# MPP2 (MAGUK p55 subfamily member 2) in Homo sapiens [Q14168]

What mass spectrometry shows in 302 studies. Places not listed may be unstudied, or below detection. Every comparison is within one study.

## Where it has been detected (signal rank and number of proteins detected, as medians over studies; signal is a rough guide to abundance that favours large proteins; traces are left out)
* retina: rank 450 of 4100 (2 studies, 270 to 630)
* prefrontal cortex: rank 730 of 8500 (1 study)
* entorhinal cortex: rank 570 of 4800 (1 study)
* iPSC-derived retinal pigment epithelium: rank 760 of 7600 (1 study)
* perirhinal cortex: rank 640 of 4900 (1 study)
* cerebellum: rank 660 of 3700 (5 studies, 490 to 1000)
* temporal cortex: rank 770 of 4800 (2 studies, 690 to 840)
* retinal pigment epithelium: rank 960 of 7100 (1 study)
* Purkinje cells: rank 670 of 3400 (1 study)
* iPSC-derived dopaminergic neurons: rank 1100 of 8800 (1 study)
* induced neurons: rank 970 of 5900 (5 studies, 610 to 1300)
* cerebral cortex: rank 980 of 5500 (5 studies, 860 to 1600)
* hippocampal graft (Homo sapiens with Mus musculus): rank 1200 of 7600 (1 study)
* ARPE-19 cells: rank 1400 of 8300 (1 study)
* substantia nigra: rank 1100 of 4800 (3 studies, 800 to 1100)
* iPSC-derived neural cells: rank 1400 of 8300 (1 study)
* white matter: rank 870 of 3100 (4 studies, 700 to 1100)
* olfactory bulb: rank 870 of 3000 (2 studies, 720 to 1000)
* middle temporal gyrus: rank 920 of 3200 (1 study)
* CA1 region of hippocampus: rank 1200 of 5300 (1 study)
* iPSC-derived neurons: rank 1500 of 6900 (5 studies, 430 to 5100)
* sensorimotor cortex: rank 1000 of 3200 (1 study)
* Flp-In T-REx 293 cells: rank 1700 of 8300 (1 study)
* occipital cortex: rank 1100 of 3800 (1 study)
* parietal cortex: rank 1100 of 3700 (1 study)
* paraganglioma: rank 1200 of 3500 (1 study)
* premotor cortex: rank 1300 of 3700 (1 study)
* hippocampus: rank 1400 of 4200 (3 studies, 1100 to 1500)
* frontal cortex: rank 1400 of 3900 (4 studies, 610 to 2000)
* brain: rank 1600 of 4700 (5 studies, 500 to 2300)
* midbrain organoids: rank 1500 of 4400 (2 studies, 1300 to 1800)
* LNCaP AI cells: rank 1900 of 6700 (1 study)
* MO3.13 cells: rank 1300 of 3200 (1 study)
* pancreatic cancer cells: rank 1500 of 4000 (1 study)
* cerebellar cortex: rank 970 of 1500 (1 study)
* brainstem: rank 1600 of 4000 (1 study)
* motor cortex: rank 1400 of 3000 (1 study)
* iPSC-derived neuronal cells: rank 2200 of 7600 (1 study)
* OCI-AML3 cells: rank 1400 of 2900 (1 study)
* iPSC-derived cardioids: rank 1800 of 4600 (1 study)
* ERα-CALUX cells: rank 1800 of 4700 (1 study)
* hepatocyte spheroids: rank 1500 of 3200 (1 study)
* iPSC-derived cortical neurons: rank 2000 of 5500 (2 studies, 550 to 3500)
* iPSC-derived midbrain dopaminergic neurons: rank 2300 of 6800 (2 studies, 1800 to 2800)
* cortical organoids: rank 1900 of 4900 (4 studies, 1200 to 2100)
* dentate gyrus: rank 2000 of 4900 (1 study)
* adrenal medulla: rank 1400 of 2400 (1 study)
* NCI-H660 cells: rank 2800 of 9500 (1 study)
* D283 Med cells: rank 2900 of 9600 (1 study)
* CHLA-266 cells: rank 1600 of 2700 (1 study)
* glioblastoma tumor: rank 1700 of 3100 (1 study)
* TT cells: rank 2900 of 8100 (1 study)
* medulloblastoma: rank 2900 of 8200 (1 study)
* medulloblastoma tumor: rank 2900 of 8300 (1 study)
* THP-1 cells: rank 2300 of 4800 (3 studies, 2000 to 3500)
* Ishikawa cells: rank 2700 of 6800 (1 study)
* iris: rank 1700 of 2800 (1 study)
* iPSC-derived midbrain progenitor cells: rank 2700 of 6700 (1 study)
* pheochromocytoma cells: rank 2000 of 3600 (1 study)
* temporal lobe: rank 2100 of 3800 (1 study)
* BE(2)-C cells: rank 3000 of 7400 (1 study)
* pancreatic neuroendocrine neoplasm: rank 2900 of 7000 (1 study)
* PC-3 cells: rank 2700 of 6000 (4 studies, 780 to 4800)
* 293T cells: rank 3000 of 7600 (1 study)
* cerebral organoids: rank 2800 of 6500 (6 studies, 1300 to 3500)
* MAST109 cells: rank 3300 of 8700 (1 study)
* cancer cell lines: rank 3000 of 7300 (1 study)
* 293T cells (Homo sapiens with Severe acute respiratory syndrome coronavirus 2): rank 3100 of 7600 (1 study)
* SaOS-2 cells: rank 2600 of 5400 (2 studies, 2400 to 2900)
* pluripotent stem cell-derived neurons: rank 2300 of 4100 (1 study)
* iPSC-derived cardiac cells: rank 3000 of 6800 (1 study)
* brain organoids (Homo sapiens with Oropouche virus): rank 2600 of 5200 (1 study)
* glioblastoma: rank 2900 of 6400 (3 studies, 1300 to 6900)
* HUVEC-CS cells: rank 2800 of 5900 (1 study)
* KCNR cells: rank 3400 of 8700 (1 study)
* MNT-1 cells: rank 2800 of 5800 (2 studies, 970 to 4600)
* iPSC-derived cardiomyocytes: rank 3500 of 8600 (2 studies, 3400 to 3700)
* astrocytes: rank 2800 of 5600 (1 study)
* HEK293T cells: rank 3000 of 6300 (26 studies, middle half 2500 to 3700)
* A2780 cells: rank 3400 of 7600 (2 studies, 2700 to 4100)
* A549 cells (Homo sapiens with Influenza A virus): rank 3700 of 8800 (2 studies, 3400 to 4000)
* Mast97 cells: rank 3700 of 8700 (1 study)
* HEK293 cells: rank 3400 of 7100 (26 studies, middle half 2800 to 4200)
* astrocytes (Homo sapiens with Human immunodeficiency virus 1 with Severe acute respiratory syndrome coronavirus 2): rank 3000 of 5600 (1 study)
* A549 cells: rank 3700 of 8200 (5 studies, 3000 to 5600)
* neural progenitor cells: rank 3500 of 7500 (2 studies, 2100 to 4900)
* Huh7 cells (Homo sapiens with MERS coronavirus): rank 3400 of 6900 (1 study)
* astrocytes (Homo sapiens with Severe acute respiratory syndrome coronavirus 2): rank 3100 of 5600 (1 study)
* LX-2 cells: rank 3600 of 7300 (2 studies, 2700 to 4500)
* craniopharyngioma: rank 3000 of 5300 (1 study)
* GAMG cells: rank 3500 of 7000 (2 studies, 3200 to 3900)
* stem cell-derived islets: rank 2900 of 4700 (1 study)
* A375 cells: rank 3900 of 8100 (3 studies, 2200 to 5500)
* Huh7 cells (Homo sapiens with SARS coronavirus): rank 3500 of 6500 (1 study)
* 1321N1 cells: rank 4600 of 11000 (1 study)
* NB1 cells: rank 4000 of 8300 (2 studies, 3500 to 4500)
* anterior lens capsule: rank 3300 of 5500 (1 study)
* induced pluripotent stem cells: rank 3900 of 7800 (11 studies, middle half 3000 to 4200)
* high-grade glioma: rank 3000 of 4600 (1 study)
* Huh7 xenograft tumor (Homo sapiens with Mus musculus): rank 3000 of 4400 (1 study)
* Huh7 cells (Homo sapiens with Severe acute respiratory syndrome coronavirus 2): rank 3900 of 7600 (1 study)
* U2OS cells: rank 3900 of 7400 (7 studies, 2300 to 4600)
* embryonic stem cells: rank 4300 of 9000 (3 studies, 2700 to 4600)
* pancreatic islets: rank 3800 of 6900 (1 study)
* kidney tubules: rank 3200 of 5000 (1 study)
* stem cell-derived cerebral organoids: rank 3400 of 5600 (1 study)
* HMC3 cells: rank 4200 of 8100 (2 studies, 4000 to 4400)
* proximal tubular epithelial cells: rank 3700 of 6400 (1 study)
* hTERT RPE-1 cells: rank 3300 of 4900 (2 studies, 720 to 5800)
* neurons: rank 3600 of 5800 (1 study)
* Huh7 cells: rank 4300 of 8200 (5 studies, 2900 to 5000)
* prostate cancer cells: rank 4800 of 9600 (1 study)
* OV81.2 cells: rank 4100 of 7200 (1 study)
* iPSC-derived astrocytes: rank 4000 of 6800 (4 studies, 1800 to 4600)
* KYSE-270 cells: rank 4500 of 8300 (1 study)
* telencephalic organoids: rank 3800 of 5900 (1 study)
* double-positive cells: rank 3800 of 5800 (1 study)
* embryoid bodies: rank 4300 of 7200 (1 study)
* SH-SY5Y cells: rank 4900 of 9000 (4 studies, 4000 to 6300)
* DAOY cells: rank 4300 of 7000 (1 study)
* hESC-derived organoids: rank 4400 of 7200 (1 study)
* HAP1 cells: rank 4400 of 7200 (6 studies, 2500 to 4800)
* LNCaP cells: rank 4100 of 6300 (3 studies, 1000 to 4800)
* MCF-7 cells: rank 4800 of 8300 (2 studies, 4700 to 5000)
* Jurkat cells: rank 4700 of 7700 (5 studies, 2800 to 6200)
* T-REx-293 cells: rank 5100 of 8900 (1 study)
* HCT116 cells: rank 4900 of 8100 (4 studies, 3000 to 6800)
* LPS141 cells: rank 4400 of 6600 (1 study)
* HEK293 Flp-In cells: rank 5000 of 8400 (1 study)
* iPSC-derived astrocytes (Homo sapiens with JC polyomavirus): rank 4800 of 7600 (1 study)
* prostate cancer organoids: rank 4600 of 7100 (1 study)
* QBI-293 cells: rank 4600 of 7000 (1 study)
* Flp-In 293 cells: rank 5000 of 7700 (1 study)
* glioma stem cells: rank 4800 of 7000 (1 study)
* foreskin fibroblasts: rank 5400 of 9000 (1 study)
* fibroblasts: rank 5000 of 7600 (1 study)
* MIA PaCa-2 cells: rank 5100 of 7800 (2 studies, 4200 to 5900)
* U-87 MG cells: rank 5200 of 7900 (2 studies, 5100 to 5200)
* melanoma cells: rank 5000 of 7400 (1 study)
* OV231 cells: rank 5000 of 7200 (1 study)
* U937 cells: rank 5100 of 7300 (1 study)
* kidney tubular epithelial cells: rank 5900 of 9200 (1 study)
* MM.1S cells: rank 5800 of 8300 (1 study)
* SK-MEL-28 cells: rank 6700 of 11000 (1 study)
* Merkel cell carcinoma xenograft tumor (Homo sapiens with Mus musculus): rank 7000 of 11000 (1 study)

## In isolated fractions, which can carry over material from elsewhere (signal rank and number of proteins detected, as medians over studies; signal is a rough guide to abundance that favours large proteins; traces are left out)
* retinal pigment epithelium, mitochondria-enriched fraction: rank 350 of 4100 (1 study)
* angular gyrus, sarkosyl-insoluble fraction: rank 540 of 7500 (1 study)
* frontal cortex, sarkosyl-insoluble fraction: rank 300 of 2100 (1 study)
* HEK293T cells, extracellular vesicles: rank 440 of 4200 (1 study)
* cerebral cortex, synaptoneurosomes: rank 500 of 5400 (1 study)
* NB-EBC1 cells, plasma membrane: rank 530 of 5000 (1 study)
* brain, sarkosyl-insoluble fraction: rank 380 of 2500 (1 study)
* PC-3 cells, extracellular vesicles: rank 500 of 3600 (1 study)
* retina, RIPA buffer extract: rank 620 of 4600 (1 study)
* spinal cord, synaptoneurosomes: rank 690 of 5500 (1 study)
* fibroblasts, mitochondria: rank 470 of 2300 (1 study)
* HEK293F cells, sucrose cushion pellet: rank 480 of 2000 (1 study)
* iPSC-derived cortical neurons, insoluble fraction: rank 640 of 3200 (1 study)
* IMR-5 cells, plasma membrane: rank 770 of 4500 (1 study)
* brain white matter, myelin: rank 780 of 4600 (1 study)
* ARPE-19 cells, early endosomes: rank 590 of 2600 (1 study)
* NGP cells, plasma membrane: rank 880 of 5500 (1 study)
* neuroblastoma xenograft, plasma membrane: rank 820 of 4400 (1 study)
* LNCaP cells, extracellular vesicles: rank 820 of 3800 (1 study)
* NLF cells, plasma membrane: rank 890 of 4300 (1 study)
* Kelly cells, plasma membrane: rank 880 of 3400 (1 study)
* NBL-S cells, plasma membrane: rank 1100 of 4800 (1 study)
* LAPC-4 cells, extracellular vesicles: rank 1300 of 5600 (1 study)
* iPSC-derived astrocytes, extracellular vesicles: rank 1100 of 3600 (1 study)
* HEK293 cells, mitochondria: rank 1600 of 6900 (3 studies, 490 to 1800)
* Jurkat cells, extracellular vesicles: rank 1300 of 4600 (1 study)
* hippocampus, lysis buffer extract: rank 1300 of 4300 (1 study)
* A549 cells, early endosomes (Homo sapiens with Influenza A virus): rank 1900 of 7400 (1 study)

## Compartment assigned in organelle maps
* plasma membrane (UniProt gives cytoplasm and cytoskeleton): fibroblasts, U2OS cells
* cytosol, including cytoskeleton: HCC827 cells

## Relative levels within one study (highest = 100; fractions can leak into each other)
* soft tissue cancer cell lines 100, pleura cancer cell lines 71, bone cancer cell lines 65, endometrium cancer cell lines 55, down to haematopoietic and lymphoid cancer cell lines 25
* HCC1569 cells 100, HCC1937 cells 65, LCC2 cells 64, MCF7 cells 56, down to SK-BR-3 cells 41
* HCC2157 cells 100, HCC1937 cells 91, HCC1599 cells 80, SUM185PE cells 64, down to BT-549 cells 52
* A3 cells 100, Jurkat cells 96, CCRF-HSB-2 cells 60, MOLT-3 cells 53, down to DND-41 cells 13
* TT cells 100, KYSE-270 cells 37, COR-L24 cells 12
* HEK293T cells 100, Jurkat cells 26, SK-N-AS cells 14, CAL-33 cells 11

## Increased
* 22Rv1 prostate cancer cells vs benign RWPE-1 cells, both in MEM [human 22Rv1 prostate cancer cells vs human RWPE-1 benign prostate epithelial cells]: 2.3-fold (n=3)
* cortical organoids (IDMA medium) vs undifferentiated iPSCs [10-week cortical organoids differentiated from human induced pluripotent stem cells vs human induced pluripotent stem cells (UCLiOO017-A-1 line)]: 3.2-fold (n=3)
* cortical organoids (BrainPhys medium) vs undifferentiated iPSCs [10-week cortical organoids differentiated from human induced pluripotent stem cells vs human induced pluripotent stem cells (UCLiOO017-A-1 line)]: 7.5-fold (n=3)
* 14 days of differentiation (PBS) vs undifferentiated [human neural stem cells differentiated in culture for 14 days vs human neural stem cells in culture]: 5.1-fold (n=3)
* doxycycline-induced EWSR1-ERG knockdown vs untreated [human EW-3 Ewing sarcoma cells with doxycycline-inducible EWSR1-ERG shRNA]: 1.6-fold (n=3)
* 5 µM FRB44 vs untreated [patient-derived GNS166 glioma stem cells cultured as adherent neural stem cell cultures]: 1.6-fold (n=4)
* 5 µM FRB56 vs untreated [patient-derived GNS166 glioma stem cells cultured as adherent neural stem cell cultures]: 1.7-fold (n=4)
* ATP5MG-tFT expression vs no fusion protein [human HEK293 Flp-In T-REx cells]: 1.5-fold (n=4)
* TSPAN2 overexpression vs CD63 overexpression [extracellular vesicles from human HEK-293T cells]: 1.9-fold (n=3)
* CAVIN1 knockdown vs non-targeting control siRNA [human HT-29 colorectal adenocarcinoma cells]: 1.6-fold (n=6)
* PHLDA1 silencing vs control shRNA [human IMR-32 neuroblastoma cells stably transduced with shRNA lentivirus]: 2.2-fold (n=5)
* Inflachromene (5 days) vs untreated [proliferative early-passage human IMR90 lung fibroblasts]: quantified only in Inflachromene (n=3)
* Ngn2-induced neurons (18 days) vs hiPSCs [human hiPSC-derived Ngn2-induced neurons vs human hiPSCs]: 7.5-fold (n=2)
* day 2 vs day 0 of neuronal differentiation [H9 human embryonic stem cells differentiating into induced neurons by NGN2 induction]: 1.3-fold (n=2)
* day 4 vs day 0 of neuronal differentiation [H9 human embryonic stem cells differentiating into induced neurons by NGN2 induction]: 1.5-fold (n=2)
* day 6 vs day 0 of neuronal differentiation [H9 human embryonic stem cells differentiating into induced neurons by NGN2 induction]: 1.5-fold (n=2)
* day 8 vs day 0 of neuronal differentiation [H9 human embryonic stem cells differentiating into induced neurons by NGN2 induction]: 1.7-fold (n=2); this study has 2 more such comparisons
* 9 days of differentiation vs undifferentiated iPSCs [human iPSC-derived NGN2-induced glial-free excitatory neurons (igNeurons) differentiated from iPSCs]: 4.7-fold (n=3)
* day 40 neurons vs undifferentiated iPSCs [human iPSC-derived NGN2-induced glial-free excitatory neurons (igNeurons) differentiated from iPSCs]: 7-fold (n=3)
* day 7 of neuronal induction vs undifferentiated iPSCs [human iPSC-derived cells carrying doxycycline-inducible NGN2, cultured feeder-free]: 9.1-fold (n=3)
* day 14 of neuronal induction vs undifferentiated iPSCs [human iPSC-derived cells carrying doxycycline-inducible NGN2, cultured feeder-free]: 8-fold (n=3)
* iPSC 201B7 vs parental dermal fibroblasts [human induced pluripotent stem cells 201B7 vs human dermal fibroblasts HDF1388 in culture]: quantified only in iPSC (n=3)
* day 3 of neuronal differentiation vs undifferentiated iPSCs [human KOLF2.1J iPSCs differentiated into neurons in culture]: 1.6-fold (n=5)
* day 7 of neuronal differentiation vs undifferentiated iPSCs [human KOLF2.1J iPSCs differentiated into neurons in culture]: 9.6-fold (n=5)
* day 10 of neuronal differentiation vs undifferentiated iPSCs [human KOLF2.1J iPSCs differentiated into neurons in culture]: 9.1-fold (n=5)
* day 14 of neuronal differentiation vs undifferentiated iPSCs [human KOLF2.1J iPSCs differentiated into neurons in culture]: 9.8-fold (n=5); this study has 2 more such comparisons
* day 5 vs day 0 of doxycycline-induced NGN3 differentiation [human NGN3-inducible iPSC-derived neurons (NGN3m line) differentiated in culture]: quantified only in Day 5 (n=3)
* day 5 vs day 3 of doxycycline-induced NGN3 differentiation [human NGN3-inducible iPSC-derived neurons (NGN3m line) differentiated in culture]: 10-fold (n=3)
* LNCaP prostate cancer cells vs benign RWPE-1 cells, both in MEM [human LNCaP prostate cancer cells vs human RWPE-1 benign prostate epithelial cells]: 1.7-fold (n=3)
* day 15 of differentiation vs day 0, wild type [human LUHMES cells differentiated towards neurons in culture]: 4.2-fold (n=3)
* large cell neuroendocrine carcinoma vs adenocarcinoma [early-stage non-small cell lung cancer tumours]: 1.7-fold (n=10)
* palbociclib (7 days) vs DMSO, in serum-containing medium [human MDA-MB-231 breast cancer cells]: 1.4-fold (n=2)
* palbociclib (7 days) vs DMSO, serum-free medium for the last 24 h [human MDA-MB-231 breast cancer cells]: 1.3-fold (n=3)
* differentiation time point 10 vs time point 1 [human iPSC-derived patterned motor neurons]: 4.1-fold (n=2)
* ALKAL2 with lorlatinib vs ALKAL2 alone, 24 h [human NB1 neuroblastoma cells]: 1.3-fold (n=2)
* 5 uM brequinar (24 h) vs DMSO [human PaTu-8902 pancreatic cancer cells]: 1.3-fold (n=3)
* 500 nM brequinar (7 days) vs DMSO [human PaTu-8902 pancreatic cancer cells]: 1.8-fold (n=3)
* 5 uM brequinar (7 days) vs DMSO [human PaTu-8902 pancreatic cancer cells]: 1.4-fold (n=3)
* PC3 prostate cancer cells vs benign RWPE-1 cells, both in MEM [human PC3 prostate cancer cells vs human RWPE-1 benign prostate epithelial cells]: 2.7-fold (n=3)
* palbociclib 6 days vs 2 days [human RPE1 cells arrested in G1 with palbociclib]: 1.4-fold (n=3)
* palbociclib alone (enlarged) vs palbociclib plus Torin1 for 6 days [human RPE1 cells arrested in G1 with palbociclib]: 2-fold (n=3)
* temozolomide for 3 days vs untreated [human U251 glioblastoma cells under continuous temozolomide treatment]: 1.6-fold (n=5)

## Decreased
* triple-negative breast tumor vs matched adjacent non-tumor tissue [surgically resected breast tissue from patients with triple-negative breast cancer]: 2.8-fold (n=9)
* development group (neonates and infants) vs children and adults [brain microvessels isolated from post-mortem human cortex]: 2.7-fold (n=10)
* covalent PIN1 inhibitor CL41 vs DMSO [cultured human cells]: 1.5-fold (n=2)
* embryoid body differentiation vs undifferentiated stem cells [embryoid bodies differentiated from human HS980 embryonic stem cells vs human HS980 embryonic stem cells]: 1.6-fold (n=3)
* auxin-induced UPF1 depletion (15 h) vs DMSO [human HCT116 cells with auxin-inducible degron-tagged UPF1]: 1.6-fold (n=5)
* auxin-induced UPF1 depletion (24 h) vs DMSO [human HCT116 cells with auxin-inducible degron-tagged UPF1]: 1.7-fold (n=4)
* COX6B1 knockout vs wild type [human HEK293 cells]: 2.6-fold (n=3)
* ATPAF1, ATPAF2 and FMC1 triple knockout vs wild type [mitoplasts from human HEK293 cells]: 1.8-fold (n=2)
* TSPAN3 overexpression vs CD63 overexpression [extracellular vesicles from human HEK-293T cells]: 1.5-fold (n=3)
* miR-34a vs negative control siRNA [human HEK293T cells]: 1.4-fold (n=5)
* PHD2 and GSTP1 double knockout vs control [human HT29 colorectal cancer cells]: 1.6-fold (n=3)
* induced hepatocytes vs iPSCs, both control [induced hepatocytes differentiated from human iPSCs in culture vs human induced pluripotent stem cells]: quantified only in iPSC control (n=5)
* iPSC-derived endothelial cells (day 21) vs undifferentiated iPSCs [human iPSC-derived endothelial cells vs human induced pluripotent stem cells]: quantified only in iPSC (n=3)
* day 17 of differentiation vs day 0 [human induced pluripotent stem cells differentiated into keratinocytes in culture]: 1.6-fold (n=5)
* day 11 of differentiation vs day 0 iPSCs [human Ff-I01 iPSCs differentiated into hepatocyte-like cells in 2D culture]: 1.9-fold (n=3)
* day 13 of differentiation vs day 0 iPSCs [human Ff-I01 iPSCs differentiated into hepatocyte-like cells in 2D culture]: 2.6-fold (n=3)
* day 17 of differentiation vs day 0 iPSCs [human Ff-I01 iPSCs differentiated into hepatocyte-like cells in 2D culture]: 2.1-fold (n=2)
* day 21 of differentiation vs day 0 iPSCs [human Ff-I01 iPSCs differentiated into hepatocyte-like cells in 2D culture]: 2-fold (n=3)
* chronic BRAF-inhibitor resistant vs parental, both DMSO-treated [human K029A melanoma cells]: 1.4-fold (n=3)
* 10 nM R1881 vs ethanol vehicle [human LNCaP cells grown in charcoal-stripped serum medium]: 2.3-fold (n=3)
* compound T (48 h) vs DMSO [human LNCaP cells]: 1.8-fold (n=3)
* STARD7 shRNA knockdown vs control shRNA [human MCF7 breast cancer cells]: 1.5-fold (n=3)
* tamoxifen-resistant (TAMR) vs parental, both serum-starved and unstimulated [human MCF7 breast cancer cells]: 2.5-fold (n=3)
* WEHI-092 (6 h) vs DMSO [human MDA-MB-231 breast cancer cells]: quantified only in control 6 h (n=5)
* day 120 vs day 40 in hSYN1::dTomato+ neurons [hSYN1::dTomato-positive cells FACS-sorted from telencephalic organoids grown from human H9 dual reporter stem cells]: 1.5-fold (n=3)
* RMC-7977 (168 h) vs DMSO [human PANC-1 pancreatic cancer cells]: 1.6-fold (n=3)
* compound T (48 h) vs DMSO [human PC3 cells]: quantified only in PC3 DMSO (n=3)
* 12 h after enzymatic dissociation vs undissociated monolayer [human induced pluripotent stem cell-derived retinal pigment epithelium monolayers]: 1.5-fold (n=3)
* 48 h after enzymatic dissociation vs undissociated monolayer [human induced pluripotent stem cell-derived retinal pigment epithelium monolayers]: 1.9-fold (n=3)
* differentiated vs undifferentiated, wild type [human SH-SY5Y neuroblastoma cells]: 2.2-fold (n=3)
* 2% DMSO vs N2B27 medium without DMSO [human naive pluripotent stem cells differentiated in 2D culture toward trophectoderm]: 1.9-fold
* MS chronic inactive lesion vs control white matter [laser-microdissected formalin-fixed post-mortem human brain tissue]: 3-fold (n=3)

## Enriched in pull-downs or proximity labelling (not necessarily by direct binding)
* anti-CCT3 IP vs mock IgG IP, cytoplasmic fraction [pull-downs from the cytoplasmic fraction of DSP-crosslinked human HEK293-F cells]: quantified only in cytoplasm CCT3 (n=4)
* with hydroxylamine vs without hydroxylamine [acyl-biotin exchange pull-downs from human HEK293T cells]: quantified only in with hydroxylamine (n=2)

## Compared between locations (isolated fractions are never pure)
* density fraction 4 (endo-lysosomal-enriched EVs) vs fraction 1 (plasma membrane-enriched EVs) [extracellular vesicles isolated by density gradient from postmortem brain tissue of individuals with Alzheimer's disease]: 4.5-fold higher (n=8)
* isolated cerebral vessels vs bulk cortical tissue [cortical brain tissue of healthy adult humans]: 5-fold lower (n=4)
* foreskin fibroblasts vs H9 embryonic stem cells [Homo sapiens]: 1.6-fold lower (n=3)
* nuclear fraction vs cytoplasmic fraction [Homo sapiens HEK293F cells]: 1.9-fold higher (n=4)
* HepG2 cells vs PH5CH hepatocytes [Homo sapiens]: 2.2-fold lower (n=3)
* HLE cells vs PH5CH hepatocytes [Homo sapiens]: 2-fold lower (n=3)
* 30,000 g pellet vs 10,000 g pellet [extracellular vesicles from conditioned medium of human Jurkat cells]: 1.7-fold higher (n=3)
* 100,000 g pellet vs 10,000 g pellet [extracellular vesicles from conditioned medium of human Jurkat cells]: 2.1-fold higher (n=3)

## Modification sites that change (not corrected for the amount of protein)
* K340 acetylation (Q14168): MS-275 (3 µM, 24 h) vs untreated [human HAP1 cells]: 1.7-fold higher (n=3)
* K340 acetylation (Q14168): HDAC2 knockout with catalytically inactive HDAC2 vs wild type [human HAP1 cells]: 1.6-fold higher (n=3)
* K340 acetylation (Q14168): HDAC3 knockout with catalytically inactive HDAC3 vs wild type [human HAP1 cells]: 1.5-fold higher (n=3)
* S145 phosphorylation (Q14168): DYRK1A(WT)-SFB overexpression vs parental [human RPE-1 retinal pigment epithelial cells]: 1.7-fold higher (n=4)
* S145 phosphorylation (Q14168): kinase-dead DYRK1A(K188R)-SFB vs wild-type DYRK1A-SFB overexpression [human RPE-1 retinal pigment epithelial cells]: 1.4-fold lower (n=4)
* T141 phosphorylation (Q14168): DYRK1A(WT)-SFB overexpression vs parental [human RPE-1 retinal pigment epithelial cells]: 1.7-fold higher (n=4)
* T141 phosphorylation (Q14168): kinase-dead DYRK1A(K188R)-SFB vs wild-type DYRK1A-SFB overexpression [human RPE-1 retinal pigment epithelial cells]: 1.4-fold lower (n=4)